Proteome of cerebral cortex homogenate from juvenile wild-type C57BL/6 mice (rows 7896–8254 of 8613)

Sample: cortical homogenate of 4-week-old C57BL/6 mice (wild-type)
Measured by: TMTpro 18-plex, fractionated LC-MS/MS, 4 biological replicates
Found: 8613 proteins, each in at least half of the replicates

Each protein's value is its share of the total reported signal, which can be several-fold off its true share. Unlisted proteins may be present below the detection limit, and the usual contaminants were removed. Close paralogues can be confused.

Srxn1, Sulfiredoxin-1: 5.3 ppm
Ncoa2, Nuclear receptor coactivator 2: 5.3 ppm
Ppdpf, Pancreatic progenitor cell differentiation and proliferation factor: 5.3 ppm
Nr2f6, Nuclear receptor subfamily 2 group F member 6: 5.2 ppm, detected in 2 of 4
Mthfs, 5-formyltetrahydrofolate cyclo-ligase: 5.2 ppm
Ighmbp2, DNA-binding protein SMUBP-2: 5.2 ppm
Limd1, LIM domain-containing protein 1: 5.2 ppm
Arhgap18, Rho GTPase-activating protein 18: 5.2 ppm
Mettl1, tRNA (guanine-N(7)-)-methyltransferase: 5.2 ppm
Mapk11, Mitogen-activated protein kinase 11: 5.2 ppm
Slc1a6, Excitatory amino acid transporter 4: 5.2 ppm
Thada, tRNA (32-2'-O)-methyltransferase regulator THADA: 5.2 ppm
Cradd, Death domain-containing protein CRADD: 5.2 ppm
Msrb3, Methionine-R-sulfoxide reductase B3, mitochondrial: 5.2 ppm, detected in 2 of 4
Tle3, Transducin-like enhancer protein 3: 5.2 ppm
Lum, Lumican: 5.1 ppm
Golim4, Golgi integral membrane protein 4: 5.1 ppm
Ttc14, Tetratricopeptide repeat protein 14: 5.1 ppm
Thbd, Thrombomodulin: 5.1 ppm
Endou, Uridylate-specific endoribonuclease: 5.1 ppm
Osbpl5, Oxysterol-binding protein-related protein 5: 5.1 ppm
Mrc2, C-type mannose receptor 2: 5.1 ppm
Ccnh, Cyclin-H: 5.1 ppm, detected in 2 of 4
Ssbp2, Single-stranded DNA-binding protein 2: 5.1 ppm
Klhdc3, Kelch domain-containing protein 3: 5.1 ppm
Dnajc28, DnaJ homolog subfamily C member 28: 5.1 ppm
Sipa1, Signal-induced proliferation-associated protein 1: 5.1 ppm
Q8BGK9, Uncharacterized protein C3orf18 homolog: 5.1 ppm
Rfc4, Replication factor C subunit 4: 5.1 ppm
Notch1, Neurogenic locus notch homolog protein 1: 5.1 ppm
Tnfaip1, BTB/POZ domain-containing adapter for CUL3-mediated RhoA degradation protein 2: 5.1 ppm
Sfswap, Splicing factor, suppressor of white-apricot homolog: 5.1 ppm
Amigo2, Amphoterin-induced protein 2: 5.1 ppm
Msmo1, Methylsterol monooxygenase 1: 5.1 ppm, detected in 2 of 4
Cacul1, CDK2-associated and cullin domain-containing protein 1: 5.1 ppm
Sall2, Sal-like protein 2: 5.1 ppm
Hdac9, Histone deacetylase 9: 5.1 ppm
Dhx16, Pre-mRNA-splicing factor ATP-dependent RNA helicase DHX16: 5 ppm
Fgd2, FYVE, RhoGEF and PH domain-containing protein 2: 5 ppm
Rit1, GTP-binding protein Rit1: 5 ppm
Galnt9, Polypeptide N-acetylgalactosaminyltransferase: 5 ppm, detected in 2 of 4
Caap1, Caspase activity and apoptosis inhibitor 1: 5 ppm
Sting1, Stimulator of interferon genes protein: 5 ppm
Fuca1, Tissue alpha-L-fucosidase: 5 ppm
Bcl9, B-cell CLL/lymphoma 9 protein: 5 ppm, detected in 2 of 4
Tmem120a, Transmembrane protein 120A: 5 ppm
Nup42, Nucleoporin NUP42: 5 ppm
Apoa2, Apolipoprotein A-II: 5 ppm
Pibf1, Progesterone immunomodulatory binding factor 1: 5 ppm, detected in 2 of 4
Slc49a4, Solute carrier family 49 member 4: 5 ppm
Gnptg, N-acetylglucosamine-1-phosphotransferase subunit gamma: 5 ppm
Cdh22, Cadherin-22: 5 ppm
Syk, Tyrosine-protein kinase SYK: 5 ppm
Nabp2, SOSS complex subunit B1: 5 ppm
Ring1, E3 ubiquitin-protein ligase RING1: 5 ppm
Smoc1, SPARC-related modular calcium-binding protein 1: 5 ppm
Ifngr2, Ifngr2 protein: 5 ppm
Trh, Pro-thyrotropin-releasing hormone: 5 ppm
Spout1, 28S rRNA (uridine-N(3))-methyltransferase: 5 ppm
Lmod1, Leiomodin-1: 5 ppm, detected in 2 of 4
Zfpl1, Zinc finger protein-like 1: 5 ppm
Tpst1, Protein-tyrosine sulfotransferase 1: 5 ppm
Gtpbp6, Putative GTP-binding protein 6: 4.9 ppm
Coa5, Cytochrome c oxidase assembly factor 5: 4.9 ppm, detected in 2 of 4
Trim44, Tripartite motif-containing protein 44: 4.9 ppm
Pard6b, Partitioning defective 6 homolog beta: 4.9 ppm
Pcdhga10, Protocadherin gamma A10: 4.9 ppm
Tyw3, tRNA wybutosine-synthesizing protein 3 homolog: 4.9 ppm
Znf385b, Zinc finger protein 385B: 4.9 ppm
Ostc, Oligosaccharyltransferase complex subunit OSTC: 4.9 ppm
Tbl3, Transducin beta-like protein 3: 4.9 ppm
Tmem240, Transmembrane protein 240: 4.9 ppm
B3galnt1, UDP-GalNAc:beta-1,3-N-acetylgalactosaminyltransferase 1: 4.9 ppm
Cbll1, E3 ubiquitin-protein ligase Hakai: 4.9 ppm
Pyroxd2, Pyridine nucleotide-disulfide oxidoreductase domain-containing protein 2: 4.9 ppm
Sema3a, Semaphorin-3A: 4.9 ppm, detected in 2 of 4
Fhod1, FH1/FH2 domain-containing protein 1: 4.9 ppm
Itpkc, Inositol-trisphosphate 3-kinase C: 4.9 ppm
Fam76b, Protein FAM76B: 4.9 ppm
Ptgis, Prostacyclin synthase: 4.9 ppm
Pik3cd, Phosphatidylinositol 4,5-bisphosphate 3-kinase catalytic subunit delta isoform: 4.8 ppm
Tbl1x, F-box-like/WD repeat-containing protein TBL1X: 4.8 ppm
Nostrin, Nostrin: 4.8 ppm
Trim12a, Tripartite motif-containing protein 12A: 4.8 ppm, detected in 2 of 4
Wdcp, WD repeat and coiled-coil-containing protein: 4.8 ppm
Hck, Tyrosine-protein kinase HCK: 4.8 ppm, detected in 2 of 4
Gbp2, Guanylate-binding protein 2: 4.8 ppm, detected in 2 of 4
Ripk1, Receptor-interacting serine/threonine-protein kinase 1: 4.8 ppm
Gtf2h1, General transcription factor IIH subunit 1: 4.8 ppm
Tmem185b/Tmem185a, Transmembrane protein 185B: 4.8 ppm
Ntan1, Protein N-terminal asparagine amidohydrolase: 4.8 ppm
Mindy4, Probable ubiquitin carboxyl-terminal hydrolase MINDY-4: 4.8 ppm
B3galt5, Beta-1,3-galactosyltransferase 5: 4.8 ppm
Znf771, Zinc finger protein 771: 4.8 ppm
Dhdds, Dehydrodolichyl diphosphate synthase complex subunit Dhdds: 4.8 ppm
Ntn1/Ntn3, Netrin-1: 4.8 ppm, detected in 2 of 4
Mbtps1, Membrane-bound transcription factor site-1 protease: 4.8 ppm, detected in 2 of 4
Grtp1, Growth hormone-regulated TBC protein 1: 4.8 ppm
Ly75, Lymphocyte antigen 75: 4.8 ppm
Exosc1, Exosome complex component CSL4: 4.7 ppm
Plch1, 1-phosphatidylinositol 4,5-bisphosphate phosphodiesterase eta-1: 4.7 ppm, detected in 2 of 4
Herpud2, Homocysteine-responsive endoplasmic reticulum-resident ubiquitin-like domain member 2 protein: 4.7 ppm
Scara3, Scavenger receptor class A member 3: 4.7 ppm
Ssh1, Protein phosphatase Slingshot homolog 1: 4.7 ppm
Ube2e1, Ubiquitin-conjugating enzyme E2 E1: 4.7 ppm, detected in 2 of 4
Edrf1, Erythroid differentiation-related factor 1: 4.7 ppm
Orai2, Protein orai-2: 4.7 ppm
Ccdc184, Coiled-coil domain-containing protein 184: 4.7 ppm
Cactin, Splicing factor Cactin: 4.7 ppm
Dhtkd1, 2-oxoadipate dehydrogenase complex component E1: 4.7 ppm
Cox14, Cytochrome c oxidase assembly protein COX14: 4.7 ppm
Larp1b, La ribonucleoprotein 1B: 4.7 ppm
Dnttip1, Deoxynucleotidyltransferase terminal-interacting protein 1: 4.7 ppm
Pde1c, Dual specificity calcium/calmodulin-dependent 3',5'-cyclic nucleotide phosphodiesterase 1C: 4.7 ppm
Dynlt1, Dynein light chain Tctex-type 1: 4.7 ppm
Klhl5, Kelch-like 5: 4.7 ppm
Pgap4, GPI-N-acetylgalactosamine transferase PGAP4: 4.7 ppm, detected in 2 of 4
Trit1, tRNA dimethylallyltransferase: 4.7 ppm
Mex3c/Mex3b, RNA-binding E3 ubiquitin-protein ligase MEX3C: 4.7 ppm
Elovl1, Very long chain fatty acid elongase 1: 4.7 ppm
Mtrf1l, Peptide chain release factor 1-like, mitochondrial: 4.7 ppm
Pfkfb4, 6-phosphofructo-2-kinase/fructose-2,6-bisphosphatase 4: 4.7 ppm
Zfp37, Zinc finger protein 37: 4.7 ppm
Hist1h2ap/Hist1h2ao/Hist1h2an/…, Histone H2A type 1-P: 4.6 ppm
Sult1a1, Sulfotransferase 1A1: 4.6 ppm
Eif1b, Eukaryotic translation initiation factor 1b: 4.6 ppm
Nelfe, Negative elongation factor E: 4.6 ppm
Klhdc8b, Kelch domain-containing protein 8B: 4.6 ppm
Uaca, Uveal autoantigen with coiled-coil domains and ankyrin repeats: 4.6 ppm
Fstl4, Follistatin-related protein 4: 4.6 ppm
Apaf1, Apoptotic protease-activating factor 1: 4.6 ppm
Trim47, E3 ubiquitin-protein ligase TRIM47: 4.6 ppm
Cul7, Cullin-7: 4.6 ppm
Ncf2, Neutrophil cytosol factor 2: 4.6 ppm
Pex12, Peroxisome assembly protein 12: 4.6 ppm
Myo10, Unconventional myosin-X: 4.6 ppm, detected in 2 of 4
N4bp2l2, NEDD4-binding protein 2-like 2: 4.6 ppm
Kiaa0319, Dyslexia-associated protein KIAA0319 homolog: 4.6 ppm
Xylb, Xylulose kinase: 4.6 ppm
Tmem141, Transmembrane protein 141: 4.6 ppm
Smyd2, N-lysine methyltransferase SMYD2: 4.5 ppm
Fmnl3, Formin-like protein 3: 4.5 ppm
Stxbp2, Syntaxin-binding protein 2: 4.5 ppm
Cartpt, Cocaine- and amphetamine-regulated transcript protein: 4.5 ppm
Serpina1e, Alpha-1-antitrypsin 1-5: 4.5 ppm
Ift46, Intraflagellar transport protein 46 homolog: 4.5 ppm
Wdr89, WD repeat-containing protein 89: 4.5 ppm
Prkch, Protein kinase C eta type: 4.5 ppm
Cfb, Complement factor B: 4.5 ppm, detected in 2 of 4
Sap130, Histone deacetylase complex subunit SAP130: 4.5 ppm
Irak1, Interleukin-1 receptor-associated kinase 1: 4.5 ppm
Phf10, PHD finger protein 10: 4.5 ppm
Ccnl2, Cyclin-L2: 4.5 ppm
Cmss1, Protein CMSS1: 4.5 ppm
Tubg2, Tubulin gamma-2 chain: 4.5 ppm
Patz1, POZ (BTB) and AT hook-containing zinc finger 1: 4.5 ppm
Sema5b, Semaphorin-5B: 4.5 ppm
Vcf1, VCP nuclear cofactor family member 1: 4.5 ppm, detected in 2 of 4
Ogfod3, 2-oxoglutarate and iron-dependent oxygenase domain-containing protein 3: 4.5 ppm
Slc31a1, High affinity copper uptake protein 1: 4.4 ppm
Rbm19, Probable RNA-binding protein 19: 4.4 ppm
Tspan13, Tetraspanin-13: 4.4 ppm
Ankrd11, Ankyrin repeat domain-containing protein 11: 4.4 ppm
Pxmp4, Peroxisomal membrane protein 4: 4.4 ppm
Ctsh, Pro-cathepsin H: 4.4 ppm
Snn, Stannin: 4.4 ppm
Chpf2, Hexosyltransferase: 4.4 ppm
Yae1d1, Yae1 domain containing 1: 4.4 ppm
Tmem41b, Transmembrane protein 41B: 4.4 ppm, detected in 2 of 4
Samd5, Sterile alpha motif domain-containing protein 5: 4.4 ppm
Sidt2, SID1 transmembrane family member 2: 4.4 ppm
Bche, Cholinesterase: 4.4 ppm, detected in 2 of 4
Mast2, Microtubule-associated serine/threonine-protein kinase 2: 4.4 ppm
Dolpp1, Dolichyldiphosphatase 1: 4.4 ppm
Orai1, Calcium release-activated calcium channel protein 1: 4.3 ppm
Gipc3, PDZ domain-containing protein GIPC3: 4.3 ppm
Slc7a6os, Probable RNA polymerase II nuclear localization protein SLC7A6OS: 4.3 ppm
Gjc2, Gap junction gamma-2 protein: 4.3 ppm
Khnyn, Protein KHNYN: 4.3 ppm
Rnaseh2b, Ribonuclease H2 subunit B: 4.3 ppm
Tmlhe, Trimethyllysine dioxygenase, mitochondrial: 4.3 ppm
Tbc1d16, TBC1 domain family, member 16: 4.3 ppm, detected in 2 of 4
Eya3, Protein phosphatase EYA3: 4.3 ppm, detected in 2 of 4
Mbnl1, Muscleblind-like protein 1: 4.3 ppm
Ifit1, Antiviral innate immune response effector IFIT1: 4.3 ppm, detected in 2 of 4
Asxl2, Putative Polycomb group protein ASXL2: 4.3 ppm
Pcdh15, Protocadherin-15: 4.3 ppm
Frmd4b, FERM domain-containing protein 4B: 4.3 ppm
Tfdp1, Transcription factor Dp-1: 4.3 ppm
Inip, SOSS complex subunit C: 4.3 ppm
Mfhas1, Malignant fibrous histiocytoma-amplified sequence 1 homolog: 4.3 ppm
Man1c1, alpha-1,2-Mannosidase: 4.3 ppm, detected in 2 of 4
Cx3cr1, CX3C chemokine receptor 1: 4.3 ppm
Fbxl17, F-box/LRR-repeat protein 17: 4.3 ppm
Galnt18, Polypeptide N-acetylgalactosaminyltransferase 18: 4.2 ppm, detected in 2 of 4
Znf280c, Zinc finger protein 280C: 4.2 ppm
Rcn3, Reticulocalbin-3: 4.2 ppm, detected in 2 of 4
Paxip1, PAX-interacting protein 1: 4.2 ppm, detected in 2 of 4
Tbp, TATA-box-binding protein: 4.2 ppm, detected in 2 of 4
Plekhg3, Pleckstrin homology domain-containing family G member 3: 4.2 ppm
Cacng7, Voltage-dependent calcium channel gamma-7 subunit: 4.2 ppm
Znf704, Zinc finger protein 704: 4.2 ppm
Siah1a, E3 ubiquitin-protein ligase SIAH1A: 4.2 ppm, detected in 2 of 4
Gtf2h5, General transcription factor IIH subunit 5: 4.2 ppm
Gpalpp1, GPALPP motifs-containing protein 1: 4.2 ppm
Gpsm2, G-protein-signaling modulator 2: 4.2 ppm, detected in 2 of 4
Psmg3, Proteasome assembly chaperone 3: 4.2 ppm
Pcdhga7, Protocadherin gamma subfamily A, 7: 4.2 ppm
Ttc4, Tetratricopeptide repeat protein 4: 4.2 ppm, detected in 2 of 4
Slc1a5, Neutral amino acid transporter B(0): 4.2 ppm
Rrp36, Ribosomal RNA processing protein 36 homolog: 4.1 ppm, detected in 2 of 4
Sgce, Epsilon-sarcoglycan: 4.1 ppm
Znf830, Zinc finger protein 830: 4.1 ppm
Stk10, Serine/threonine-protein kinase 10: 4.1 ppm, detected in 2 of 4
Serpina6, Corticosteroid-binding globulin: 4.1 ppm
Pcdhb12, Protocadherin beta 12: 4.1 ppm
Adprm, Manganese-dependent ADP-ribose/CDP-alcohol diphosphatase: 4.1 ppm
Med14, Mediator of RNA polymerase II transcription subunit 14: 4.1 ppm
Klhl42, Kelch-like protein 42: 4.1 ppm
Itga4, Integrin alpha-4: 4.1 ppm
Gpatch2l, G patch domain-containing protein 2-like: 4.1 ppm
Abhd13, Protein ABHD13: 4.1 ppm, detected in 2 of 4
Znf687, Zinc finger protein 687: 4.1 ppm
Alg6, Dolichyl pyrophosphate Man9GlcNAc2 alpha-1,3-glucosyltransferase: 4.1 ppm, detected in 2 of 4
Calhm2, Calcium homeostasis modulator protein 2: 4.1 ppm
Sfxn2, Sideroflexin-2: 4.1 ppm
Bicral, BRD4-interacting chromatin-remodeling complex-associated protein-like: 4.1 ppm
Mcl1, Induced myeloid leukemia cell differentiation protein Mcl-1 homolog: 4.1 ppm
Mpped1, Metallophosphoesterase domain-containing protein 1: 4.1 ppm
Sirt4, NAD-dependent protein lipoamidase sirtuin-4, mitochondrial: 4.1 ppm
Uck2, Uridine-cytidine kinase 2: 4.1 ppm
Brms1l, Breast cancer metastasis-suppressor 1-like protein: 4 ppm
Mfap3, Microfibril-associated glycoprotein 3: 4 ppm, detected in 2 of 4
Kat5, Histone acetyltransferase KAT5: 4 ppm
Tmem104, Transmembrane protein 104: 4 ppm, detected in 2 of 4
Rsrp1, Arginine/serine-rich protein 1: 4 ppm, detected in 2 of 4
Nfrkb, Nuclear factor related to kappa-B-binding protein: 4 ppm
Cib1, Calcium and integrin-binding protein 1: 4 ppm
Mkrn1, E3 ubiquitin-protein ligase makorin-1: 4 ppm, detected in 3 of 4
Znf318, Zinc finger protein 318: 4 ppm
Dhrsx, Polyprenol dehydrogenase: 4 ppm, detected in 2 of 4
Rcan2, Calcipressin-2: 4 ppm
Fnip1, Folliculin-interacting protein 1: 4 ppm, detected in 2 of 4
Auts2, Autism susceptibility gene 2 protein homolog: 4 ppm, detected in 2 of 4
Fam20c, Extracellular serine/threonine protein kinase FAM20C: 4 ppm
Efna3, Ephrin-A3: 4 ppm
Fem1c, Protein fem-1 homolog C: 4 ppm
Adora2a, Adenosine receptor A2a: 4 ppm
Scgn, Secretagogin: 4 ppm
Slc25a38, Mitochondrial glycine transporter: 3.9 ppm, detected in 2 of 4
Tmem119, Transmembrane protein 119: 3.9 ppm, detected in 2 of 4
Znf219, Zinc finger protein 219: 3.9 ppm
Nin, Ninein: 3.9 ppm
Lipt1, Lipoyl amidotransferase LIPT1, mitochondrial: 3.9 ppm
Alg8, Dolichyl pyrophosphate Glc1Man9GlcNAc2 alpha-1,3-glucosyltransferase: 3.9 ppm, detected in 2 of 4
Insyn1, Inhibitory synaptic factor 1: 3.9 ppm
Sgsh, Heparan N-sulfatase: 3.9 ppm
Gpr180, Integral membrane protein GPR180: 3.9 ppm
Mchr1, Melanin-concentrating hormone receptor 1: 3.9 ppm
Klhl4, Kelch-like 4: 3.9 ppm
Snip1, Smad nuclear-interacting protein 1: 3.9 ppm
Nbeal1, Neurobeachin like 1: 3.9 ppm
Marchf7, E3 ubiquitin-protein ligase MARCHF7: 3.9 ppm
Tctn3, Tectonic-3: 3.9 ppm
Rbl2, Retinoblastoma-like protein 2: 3.9 ppm
Clstn2, Calsyntenin-2: 3.9 ppm
Tmem41a, Transmembrane protein 41A: 3.9 ppm
Eif2ak2, Interferon-induced, double-stranded RNA-activated protein kinase: 3.9 ppm
Scrt1/Scrt2, Transcriptional repressor scratch 1: 3.9 ppm
Leo1, RNA polymerase-associated protein LEO1: 3.8 ppm
P10404, MLV-related proviral Env polyprotein: 3.8 ppm
Ccdc120, Coiled-coil domain-containing protein 120: 3.8 ppm
Rhoq, Rho-related GTP-binding protein RhoQ: 3.8 ppm
Phldb2, Pleckstrin homology-like domain family B member 2: 3.8 ppm
Zbtb47, Zinc finger and BTB domain containing 47: 3.8 ppm
Slc11a2, Natural resistance-associated macrophage protein 2: 3.8 ppm
Arln, Sarcoplasmic/endoplasmic reticulum calcium ATPase regulator ARLN: 3.8 ppm
Mypop, Myb-related transcription factor, partner of profilin: 3.8 ppm
Ldlrap1, Low density lipoprotein receptor adapter protein 1: 3.8 ppm
Garre1, Granule associated Rac and RHOG effector 1: 3.8 ppm
Arhgap45, Rho GTPase-activating protein 45: 3.8 ppm, detected in 2 of 4
Map2k3, Dual specificity mitogen-activated protein kinase kinase 3: 3.8 ppm
Sdad1, Protein SDA1 homolog: 3.8 ppm
B4galt3, Beta-1,4-galactosyltransferase 3: 3.8 ppm
Cep68, Centrosomal protein of 68 kDa: 3.7 ppm, detected in 2 of 4
Plekhh1, Pleckstrin homology domain-containing family H member 1: 3.7 ppm, detected in 2 of 4
Id4, DNA-binding protein inhibitor ID-4: 3.7 ppm, detected in 2 of 4
Tcirg1, V-type proton ATPase subunit a: 3.7 ppm
Rgs4, Regulator of G-protein signaling 4: 3.7 ppm
Syt9, Synaptotagmin-9: 3.7 ppm
Gas6, Growth arrest-specific protein 6: 3.7 ppm
Rps29, Small ribosomal subunit protein uS14: 3.7 ppm
Klhl8, Kelch-like protein 8: 3.7 ppm
Phf21a, PHD finger protein 21A: 3.7 ppm, detected in 2 of 4
Pex2, Peroxisome biogenesis factor 2: 3.7 ppm
Tti2, TELO2-interacting protein 2: 3.7 ppm
Plekhf1, Pleckstrin homology domain-containing family F member 1: 3.7 ppm, detected in 2 of 4
Mipol1, Mirror-image polydactyly gene 1 protein homolog: 3.7 ppm
Emilin1, EMILIN-1: 3.7 ppm
Msl3, MSL complex subunit 3: 3.7 ppm
Foxo1, Forkhead box protein O1: 3.7 ppm
Tmco6, Transmembrane and coiled-coil domain-containing protein 6: 3.7 ppm
Adra1b, Alpha-1B adrenergic receptor: 3.6 ppm
Actr6, Actin-related protein 6: 3.6 ppm
Ccdc33, Coiled-coil domain-containing protein 33: 3.6 ppm
Vill, Villin-like protein: 3.6 ppm
Atp13a4, Probable cation-transporting ATPase 13A4: 3.6 ppm
Selenon, Selenoprotein N: 3.6 ppm
Polr2k, DNA-directed RNA polymerases I, II, and III subunit RPABC4: 3.6 ppm, detected in 2 of 4
Txnl4b, Thioredoxin-like protein 4B: 3.6 ppm
Gpx8, Probable glutathione peroxidase 8: 3.6 ppm
Rab29, Ras-related protein Rab-7L1: 3.6 ppm
Shq1, Protein SHQ1 homolog: 3.6 ppm
Exosc4, Exosome complex component RRP41: 3.6 ppm
Tspan31, Tetraspanin-31: 3.6 ppm
Mphosph6, M-phase phosphoprotein 6: 3.6 ppm
Gramd2b, GRAM domain-containing protein 2B: 3.6 ppm
Cystm1, Cysteine-rich and transmembrane domain-containing protein 1: 3.5 ppm
Ciz1, CDKN1A interacting zinc finger protein 1: 3.5 ppm
Hmces, Abasic site processing protein HMCES: 3.5 ppm, detected in 2 of 4
Mfsd1, Lysosomal dipeptide transporter MFSD1: 3.5 ppm
Sgcz, Zeta-sarcoglycan: 3.5 ppm
Kcnv1, Potassium voltage-gated channel subfamily V member 1: 3.5 ppm
Irag1, Inositol 1,4,5-triphosphate receptor associated 1: 3.5 ppm, detected in 2 of 4
Bloc1s4, Biogenesis of lysosome-related organelles complex 1 subunit 4: 3.5 ppm
Gjd2, Gap junction delta-2 protein: 3.5 ppm
Cox10, Protoheme IX farnesyltransferase, mitochondrial: 3.5 ppm
Slc45a4, Solute carrier family 45 member 4: 3.5 ppm
Atp13a3, Polyamine-transporting ATPase 13A3: 3.5 ppm
Taf2, Transcription initiation factor TFIID subunit 2: 3.5 ppm
Dok7, Protein Dok-7: 3.4 ppm
Sox1/Sox21/Sox2/…, Transcription factor SOX-1: 3.4 ppm
Nkain4, Sodium/potassium-transporting ATPase subunit beta-1-interacting protein 4: 3.4 ppm
Ap4b1, AP-4 complex subunit beta-1: 3.4 ppm
Rbmx2, RNA-binding motif protein, X-linked 2: 3.4 ppm
Pcdh20, Protocadherin-20: 3.4 ppm, detected in 2 of 4
Cyb561, Transmembrane ascorbate-dependent reductase CYB561: 3.4 ppm
Epm2a, Laforin: 3.4 ppm
Zdhhc3, Palmitoyltransferase ZDHHC3: 3.4 ppm
Cluap1, Clusterin-associated protein 1: 3.4 ppm, detected in 2 of 4
Tmem198b, Transmembrane protein 198: 3.4 ppm
Spns2, Sphingosine-1-phosphate transporter SPNS2: 3.4 ppm
Map3k2, Mitogen-activated protein kinase kinase kinase 2: 3.4 ppm
Gpr155, Lysosomal cholesterol signaling protein: 3.4 ppm
Klhl29, Kelch-like protein 29: 3.3 ppm, detected in 2 of 4
Fcgr2, Low affinity immunoglobulin gamma Fc region receptor II: 3.3 ppm
Nudt13, NAD(P)H pyrophosphatase NUDT13, mitochondrial: 3.3 ppm
Lsp1, Lymphocyte-specific protein 1: 3.3 ppm
Zbtb1, Zinc finger and BTB domain-containing protein 1: 3.3 ppm, detected in 2 of 4
Ibtk, Inhibitor of Bruton tyrosine kinase: 3.3 ppm, detected in 2 of 4
Emg1, Ribosomal RNA small subunit methyltransferase NEP1: 3.3 ppm
Noc3l, Nucleolar complex protein 3 homolog: 3.3 ppm
Rpl7l1, Large ribosomal subunit protein uL30-like 1: 3.3 ppm, detected in 2 of 4
Lyrm2, LYR motif-containing protein 2: 3.3 ppm
Ptgs2, Prostaglandin G/H synthase 2: 3.3 ppm
Gstm6, Glutathione S-transferase Mu 6: 3.3 ppm, detected in 2 of 4
Pold2, DNA polymerase delta subunit 2: 3.2 ppm
Adam19, Disintegrin and metalloproteinase domain-containing protein 19: 3.2 ppm, detected in 2 of 4
Rtl8c, Cxx1c protein: 3.2 ppm, detected in 2 of 4